Uncharacterized protein (ZMO0597), Zymomonas mobilis

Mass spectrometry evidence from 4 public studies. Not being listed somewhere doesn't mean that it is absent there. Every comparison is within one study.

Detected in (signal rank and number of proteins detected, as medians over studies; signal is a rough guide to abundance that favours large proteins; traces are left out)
cultured cells: rank 920 of 1500 (3 studies, 890 to 1000)

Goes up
cell pellets of Zymomonas mobilis ZM4 expressing Caulobacter crescentus glycosyl hydrolase GH3; cellobiose-adapted growth vs glucose growth: 2-fold (n=3)
Zymomonas mobilis ZM4 cells grown in rich medium with glucose; aerobic vs anaerobic growth, rich medium, stationary phase: 1.8-fold (n=3)

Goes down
Zymomonas mobilis ZM4 cultures grown anaerobically; 100% hydrolysate vs minimal medium: 1.6-fold (n=3)
Zymomonas mobilis ZM4 cultures grown anaerobically; 0.15 M isobutanol vs untreated minimal medium: 3.7-fold (n=4)